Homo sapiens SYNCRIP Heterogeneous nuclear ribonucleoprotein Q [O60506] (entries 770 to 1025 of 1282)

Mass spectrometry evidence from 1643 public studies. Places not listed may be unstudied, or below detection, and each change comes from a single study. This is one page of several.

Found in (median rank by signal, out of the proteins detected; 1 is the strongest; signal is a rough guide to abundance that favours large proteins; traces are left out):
meningioma  #530 of 1600 (2 studies, 340 to 730)
pheochromocytoma cells  #800 of 3600 (1 study)
ReN-derived astrocytes  #640 of 2300 (1 study)
skeletal muscle  #620 of 2100 (16 studies, middle half 540 to 820)
primary hepatocytes  #950 of 4900 (3 studies, 540 to 980)
QBI-293 cells  #1100 of 7000 (1 study)
kidney  #740 of 3000 (9 studies, middle half 590 to 990)
colon submucosa/wall  #750 of 3000 (1 study)
arterial media  #360 of 670 (1 study)
interventricular septum  #1000 of 5400 (1 study)
ascending colon  #660 of 2300 (1 study)
mammary gland  #430 of 950 (1 study)
kidney cortex  #780 of 3100 (3 studies, 660 to 940)
femoral artery  #850 of 3600 (1 study)
mural thrombus  #590 of 1700 (1 study)
white blood cells  #650 of 2100 (2 studies, 280 to 1000)
SK-BR-3 cells  #1100 of 5600 (3 studies, 400 to 1100)
cerebral cortex  #970 of 4600 (6 studies, 230 to 1700)
maternal-fetal contact region  #500 of 1200 (1 study)
epiretinal membrane  #490 of 1200 (1 study)
bone marrow plasma cells  #1000 of 4900 (2 studies)
cerebellar white matter  #430 of 890 (1 study)
bronchoalveolar lavage fluid  #630 of 1900 (4 studies, 600 to 860)
Hs68 cells  #490 of 1200 (1 study)
appendix  #650 of 2000 (1 study)
mature monocyte-derived dendritic cells  #900 of 3800 (1 study)
left ventricle  #1000 of 5000 (5 studies, 510 to 1300)
monocyte-derived dendritic cells  #680 of 2100 (1 study)
intestine  #750 of 2600 (1 study)
soleus muscle  #1000 of 4700 (2 studies, 980 to 1100)
substantia nigra  #1100 of 5000 (2 studies, 540 to 1600)
endometrial organoids  #490 of 1100 (1 study)
naive B cells  #870 of 3300 (2 studies, 490 to 1200)
parietal cortex  #920 of 3700 (1 study)
carotid artery  #700 of 2200 (1 study)
anterior lens capsule  #1100 of 5500 (1 study)
sensorimotor cortex  #870 of 3200 (1 study)
heart  #810 of 2800 (5 studies, 760 to 950)
alveoli  #580 of 1400 (1 study)
cerebellar cortex  #530 of 1100 (2 studies, 430 to 630)
olfactory mucosa  #910 of 3300 (1 study)
myocardium  #840 of 2800 (1 study)
prefrontal cortex  #1100 of 5000 (2 studies, 950 to 1300)
temporal lobe  #980 of 3800 (1 study)
medulla oblongata  #870 of 2900 (1 study)
adrenal medulla  #800 of 2400 (1 study)
subplate  #460 of 830 (1 study)
middle temporal gyrus  #920 of 3200 (1 study)
mature monocyte-derived dendritic cells (Homo sapiens with human herpesvirus 2)  #1000 of 3800 (1 study)
carotid atherosclerotic plaque  #900 of 3000 (2 studies, 300 to 1500)
blood platelets  #840 of 2600 (4 studies, 290 to 990)
3D intestinal model (Homo sapiens with Entamoeba histolytica)  #580 of 1200 (1 study)
3D intestinal model  #550 of 1100 (1 study)
hepatic progenitor cells  #980 of 3400 (1 study)
reticulocytes  #580 of 1200 (1 study)
intracellular in epithelial cells (Pseudomonas aeruginosa with Homo sapiens)  #1100 of 4200 (1 study)
right atrial appendage  #1100 of 3900 (1 study)
glomerulus  #740 of 1800 (4 studies, 350 to 940)
placental villi  #980 of 3200 (1 study)
oocytes  #760 of 1900 (1 study)
mature monocyte-derived dendritic cells (Homo sapiens with human herpesvirus 1)  #1100 of 3800 (1 study)
subcutaneous adipose tissue  #980 of 3100 (4 studies, 500 to 1600)
pancreatic stroma  #790 of 2000 (1 study)
bone marrow-derived mesenchymal stromal cells  #450 of 650 (1 study)
intervertebral disc  #660 of 1400 (1 study)
dorsolateral prefrontal cortex  #940 of 2800 (1 study)
intervertebral disc (Homo sapiens with Mycobacterium tuberculosis)  #660 of 1400 (1 study)
white matter  #900 of 2600 (5 studies, 470 to 1800)
sonicate fluid  #770 of 1900 (2 studies, 650 to 880)
blood  #560 of 950 (1 study)
bile  #820 of 2000 (2 studies, 560 to 1100)
placental villi (Homo sapiens with Zika virus)  #1000 of 3200 (1 study)
dermal interstitial fluid  #650 of 1300 (1 study)
premotor cortex  #1100 of 3700 (1 study)
platelets  #1000 of 3300 (6 studies, 680 to 1700)
sputum  #780 of 1800 (3 studies, 350 to 820)
hepatocyte-like cells  #1000 of 3300 (1 study)
HepaRG cells  #860 of 2200 (3 studies, 780 to 990)
skull  #1200 of 4200 (2 studies, 1100 to 1300)
cerebellum  #1100 of 3700 (5 studies, 480 to 1600)
iPSC-derived dopaminergic neurons  #1700 of 8800 (1 study)
temporal cortex  #1300 of 4800 (2 studies, 1200 to 1300)
thrombus  #780 of 1800 (2 studies, 720 to 840)
HEK293T cells (Homo sapiens with Human immunodeficiency virus 2)  #540 of 820 (1 study)
left atrial appendage  #880 of 2200 (1 study)
breast lobules  #570 of 900 (1 study)
vertebral bone marrow  #530 of 760 (1 study)
temporal artery  #1200 of 4200 (1 study)
nasal secretions  #720 of 1400 (1 study)
follicular fluid  #610 of 980 (1 study)
dental pulp  #580 of 870 (1 study)
iris  #1000 of 2800 (1 study)
heart left ventricle  #1100 of 3100 (5 studies, 820 to 1400)
hippocampus  #1300 of 4100 (4 studies, 510 to 2000)
tubulointerstitium  #720 of 1300 (1 study)
olfactory neuroepithelial cells  #1100 of 2900 (1 study)
saliva  #690 of 1200 (1 study)
duodenum  #730 of 1300 (2 studies, 730 to 740)
blood serum  #740 of 1300 (1 study)
skeletal muscle organoids  #620 of 920 (1 study)
uterine fluid  #1000 of 2400 (1 study)
ileal surface epithelium  #670 of 1100 (1 study)
ocular surface  #860 of 1600 (1 study)
NP/inner annulus fibrosus  #690 of 990 (1 study)
B cells  #1200 of 2900 (3 studies, 270 to 1500)
lung airway cells  #860 of 1500 (1 study)
tear fluid  #1300 of 3100 (4 studies, 1000 to 1700)
gastric tumor tissue immune cells  #960 of 1600 (1 study)
induced hepatocytes  #1800 of 5900 (1 study)
outer annulus fibrosus  #940 of 1500 (1 study)
meninges  #1300 of 2800 (2 studies, 1100 to 1400)
entorhinal cortex  #1700 of 4800 (1 study)
right ventricle myocardium  #1300 of 2600 (1 study)
occipital artery  #1600 of 4200 (1 study)
RMG-1 cells  #1300 of 2500 (1 study)
K029A cells  #2100 of 6600 (1 study)
olfactory bulb  #1400 of 3000 (2 studies, 1300 to 1600)
brainstem  #1700 of 4000 (1 study)
urine  #1300 of 2300 (1 study)
gastric tumor tissue  #1000 of 1500 (1 study)
amygdala  #1100 of 1700 (1 study)
left ventricle myocardium  #1400 of 2700 (1 study)
pelvis bone marrow  #2000 of 5500 (1 study)
sperm  #1700 of 3800 (4 studies, 1000 to 2200)
surgical drain fluid  #1100 of 1700 (1 study)
CA1 region of hippocampus  #2000 of 5300 (1 study)
perirhinal cortex  #2000 of 4900 (1 study)
vertebra bone marrow  #2200 of 5400 (1 study)
type 1 skeletal muscle fibers  #1300 of 1900 (1 study)
skull bone marrow  #2000 of 4300 (1 study)

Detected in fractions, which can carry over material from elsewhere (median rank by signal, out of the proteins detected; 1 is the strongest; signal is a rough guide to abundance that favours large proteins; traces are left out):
KU812 cells, RNA-binding proteome  #3 of 1400 (1 study)
HEK293 cells, exported nanoparticle-condensate complexes  #12 of 2500 (1 study)
JEG-3 cells, extracellular vesicles  #15 of 1600 (1 study)
HL-60 cells, nucleus  #16 of 1300 (1 study)
SW1353 cells, ribosomes  #10 of 360 (1 study)
RPE1 cells, chromatin  #37 of 4600 (1 study)
REH cells, nucleus  #21 of 1400 (1 study)
Jurkat cells, nucleus  #33 of 1900 (1 study)
K562 cells, NP-40-soluble fraction  #61 of 5400 (1 study)
HEK293T cells, microsomes  #73 of 6400 (1 study)
PC-3 cells, extracellular vesicles  #58 of 3600 (1 study)
U2OS cells, chromatin  #60 of 3600 (2 studies, 46 to 73)
MOLM-13 cells, mitochondria  #46 of 2100 (1 study)
engineered vascular tissue, ECM-enriched extract (guanidine)  #95 of 7800 (1 study)
HEK293F cells, nucleus  #77 of 5100 (1 study)
foreskin fibroblasts, nucleus  #73 of 4500 (1 study)
HEK293 cells, chromatin  #81 of 4500 (1 study)
rhabdomyosarcoma cells, membranes  #88 of 4500 (1 study)
MIA PaCa-2 cells, membranes  #64 of 2300 (1 study)
HCT116 cells, nucleus  #75 of 3100 (4 studies, 43 to 140)
PC-3 cells, membranes  #100 of 4600 (1 study)
HEK293 cells, nucleus  #57 of 1200 (1 study)
KBM-7 cells, chromatin  #95 of 3200 (1 study)
A549 cells, nucleus  #66 of 1500 (1 study)
BEAS-2B cells, nucleus  #110 of 3600 (1 study)
fibroblasts, organelles (Homo sapiens with Murine respirovirus)  #150 of 6700 (1 study)
KG-1a cells, SMA-resistant membranes  #94 of 2700 (1 study)
fibroblasts, organelles  #150 of 6700 (1 study)
HAP1 cells, nucleus  #92 of 2400 (1 study)
HEK293F cells, sucrose cushion pellet  #86 of 2000 (1 study)
glioblastoma cells, mitochondria-associated membranes  #170 of 7500 (1 study)
JEG-3 cells, extracellular vesicles (Homo sapiens with Zika virus)  #79 of 1600 (1 study)
pancreatic cells, culture medium  #38 of 370 (1 study)
RPE1 cells, DNA-protein cross-links  #95 of 2200 (1 study)
MDS-L cells, nucleus  #100 of 2400 (1 study)
BLaER1 cells, chromatin  #150 of 4800 (1 study)
engineered vascular tissue, soluble extract  #200 of 8100 (1 study)
MEG-01 cells, secretome  #110 of 2300 (1 study)
H1299 cells, nuclear inclusions  #130 of 3300 (1 study)
LNCaP cells, extracellular vesicles  #140 of 3800 (1 study)
MDA-MB-468 cells, culture medium  #120 of 2400 (1 study)
fibroblasts, nucleus  #200 of 6600 (1 study)
HCT116 cells, cytoplasm  #130 of 3000 (2 studies, 100 to 160)
HNSCC cell lines, culture medium  #130 of 3000 (1 study)
fibroblasts, nucleus (Homo sapiens with Murine respirovirus)  #210 of 6600 (1 study)
kidney organoids, cellular fraction  #160 of 4100 (1 study)
MOLM-14 cells, extracellular vesicles  #140 of 2800 (1 study)
trophectoderm stem cells, nanovesicles  #120 of 2100 (1 study)
HD-MB03 cells, nucleus  #120 of 2200 (1 study)
KE-37 cells, centrosomes  #150 of 3000 (1 study)
aorta, heparin cation exchange peak  #120 of 1900 (1 study)
H69AR cells, membranes  #78 of 830 (1 study)
prostate cancer cells, culture medium  #160 of 3600 (2 studies, 81 to 250)
KM12L4a cells, culture medium  #140 of 2700 (1 study)
HCT116 cells, membranes  #160 of 3100 (2 studies, 57 to 260)
LoVo cells, culture medium  #130 of 2100 (1 study)
LN-308 cells, culture medium  #94 of 1100 (1 study)
naive pluripotent stem cells, chromatin  #220 of 5600 (1 study)
HEK293 cells, Sarkosyl-soluble fraction  #180 of 3300 (1 study)
THP-1 cells, culture medium  #140 of 2000 (1 study)
MIA PaCa-2 cells, culture medium  #160 of 2500 (3 studies, 97 to 240)
HCT116 cells, culture medium  #160 of 2400 (2 studies, 120 to 190)
pancreatic ductal adenocarcinoma cells, secretome  #180 of 3100 (1 study)
pancreatic cancer cells, culture medium  #120 of 1300 (1 study)
HEK293 cells, cytosol  #190 of 3500 (1 study)
SUIT-2 cells, culture medium  #140 of 1900 (1 study)
Expi293F cells, extracellular vesicles  #180 of 2900 (1 study)
Huh7 cells, polysomes (Homo sapiens with Poliovirus)  #100 of 990 (1 study)
U2OS cells, nucleus  #160 of 2300 (2 studies, 62 to 260)
Huh7 cells, polysomes  #110 of 990 (1 study)
pancreatic cancer stem cells, culture medium  #130 of 1400 (1 study)
Huh7 cells, polysomes (Homo sapiens with Zika virus)  #110 of 960 (1 study)
foreskin fibroblasts, cytoplasm  #270 of 5900 (1 study)
Caco-2 cells, culture medium  #170 of 2200 (1 study)
HEK293F cells, cytoplasm  #280 of 5700 (1 study)
Huh7 cells, polysomes (Homo sapiens with Dengue virus)  #110 of 880 (1 study)
HUVEC, culture medium  #210 of 3100 (1 study)
breast cancer cell lines, culture medium  #140 of 1500 (1 study)
MT-2 cells, culture medium (Homo sapiens with human T-lymphotropic virus 1)  #110 of 830 (1 study)
COLO 205 cells, culture medium  #180 of 2200 (1 study)
pancreatic cancer cell lines, nucleus  #200 of 2800 (1 study)
umbilical vein endothelial cells, mitochondria  #210 of 2900 (1 study)
MDA-MB-231 cells, culture medium  #190 of 2300 (4 studies, 130 to 370)
3D bone model, culture medium  #190 of 2300 (1 study)
NGP cells, plasma membrane  #300 of 5500 (1 study)
fetal cortex cerebroids, cellular CHAPS-soluble fraction  #210 of 2700 (1 study)
HL-60 cells, SMA-resistant membranes  #160 of 1400 (1 study)
iPSC-derived astrocytes, culture medium  #240 of 3100 (1 study)
SU-DHL-5 cells, chromatin  #250 of 3400 (1 study)
brain microvascular endothelial cells, culture medium  #180 of 1700 (1 study)
HEK293T cells, FUS droplets  #210 of 2400 (1 study)
REH cells, cell surface  #210 of 2300 (1 study)
pancreatic stellate cells, culture medium  #210 of 2100 (1 study)
A431 cells, culture medium  #160 of 1100 (1 study)
kidney organoids, extracellular matrix  #290 of 3500 (1 study)
A3.01 cells, extracellular vesicles  #140 of 770 (1 study)
OE21 cells, culture medium  #170 of 1200 (1 study)
primary NK cells, extracellular vesicles  #210 of 1700 (1 study)
AMO-1 cells, cell surface  #230 of 2200 (1 study)
HT-29 cells, culture medium  #240 of 2200 (1 study)
LoVo cells, extracellular vesicles  #230 of 2000 (1 study)
brain microvascular endothelial cells, extracellular vesicles  #240 of 2200 (2 studies, 210 to 270)
MCF-7 cells, extracellular vesicles  #240 of 2100 (3 studies, 230 to 610)
16HBE14o- cells, extracellular vesicles  #180 of 1200 (1 study)
H1703 cells, culture medium  #170 of 1100 (1 study)
BJ fibroblasts, protein aggregates  #200 of 1500 (1 study)
Huh7 cells, nucleus  #350 of 4200 (1 study)
AC16 cells, extracellular vesicles  #240 of 2000 (1 study)
HEK293 cells, nucleoplasm  #330 of 3700 (2 studies, 240 to 410)
1411H cells, culture medium  #170 of 990 (1 study)
SW480 cells, extracellular vesicles  #250 of 2000 (1 study)
fibroblasts, culture medium  #230 of 1700 (1 study)
SW480 cells, culture medium  #340 of 3700 (2 studies, 160 to 530)
LS1034 cells, culture medium  #430 of 5700 (1 study)
fetal cortex cerebroids, soluble ECM fraction  #300 of 2800 (1 study)
NCI-H2081 cells, culture medium  #220 of 1400 (1 study)
bone marrow mesenchymal stromal cells, culture medium  #250 of 1900 (1 study)
dental pulp stem cells, culture medium  #280 of 2300 (1 study)
fibroblasts, ribosomes  #110 of 380 (1 study)
glioblastoma cells, culture medium  #280 of 2300 (2 studies, 240 to 330)
iPSC-derived astrocytes, extracellular vesicles (Homo sapiens with JC polyomavirus)  #360 of 3600 (1 study)
COLO 205 cells, extracellular vesicles  #270 of 2100 (1 study)
PANC-1 cells, culture medium  #280 of 2200 (2 studies, 140 to 410)
fibroblasts, mitochondria  #290 of 2300 (1 study)
16HBE14o- cells, microvesicles  #370 of 3800 (1 study)
HEK293F cells, microsomes  #360 of 3500 (1 study)